Blood plasma proteins of female mice after voluntary wheel running versus sedentary housing

Female mice either had free access to a running wheel or were housed without one, and their blood plasma was collected and compared. Plasma from running mice has been reported to reduce inflammatory gene expression in the brains of sedentary recipients. This points to circulating "exercise factors", among them inhibitors of the complement cascade such as clusterin.

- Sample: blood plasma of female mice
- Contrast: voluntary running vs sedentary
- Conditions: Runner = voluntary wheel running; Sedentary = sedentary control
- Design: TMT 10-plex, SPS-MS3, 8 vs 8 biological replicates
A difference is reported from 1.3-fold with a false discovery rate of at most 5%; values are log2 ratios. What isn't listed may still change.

Of 479 proteins tested, 1 was higher and none lower in “Runner” than in “Sedentary”.

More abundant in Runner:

| Gene | Protein | Log2 fold change | Replicates agreeing | q |
| --- | --- | --- | --- | --- |
| Orm2 | Alpha-1-acid glycoprotein 2 | +0.4 | 8/8 | 0.02 |

Alpha-1-acid glycoprotein 2 (Orm2) stands out as higher in runner plasma, by about 1.3-fold. It is a liver-made acute-phase plasma protein with immunomodulatory roles.